rne, Ribonuclease E, Rhizobium favelukesii

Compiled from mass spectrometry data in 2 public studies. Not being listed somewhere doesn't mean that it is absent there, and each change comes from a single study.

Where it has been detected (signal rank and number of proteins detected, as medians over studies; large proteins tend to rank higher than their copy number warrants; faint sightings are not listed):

• cultured cells; no. 340 of 3300 (1 study)

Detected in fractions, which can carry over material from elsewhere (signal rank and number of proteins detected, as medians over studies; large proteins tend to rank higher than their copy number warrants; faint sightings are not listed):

• cultured cells, membranes; no. 73 of 2800 (1 study)
• cultured cells, cytosol; no. 170 of 1800 (1 study)